Danio rerio dglucy D-glutamate cyclase, mitochondrial [A0A0R4IQ88]

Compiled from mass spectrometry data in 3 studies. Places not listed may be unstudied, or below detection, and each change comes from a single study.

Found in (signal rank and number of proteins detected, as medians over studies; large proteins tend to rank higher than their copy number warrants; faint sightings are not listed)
- embryo	no. 700 of 3800 (1 study)
- heart	no. 660 of 1200 (1 study)
- liver	no. 3100 of 5200 (1 study)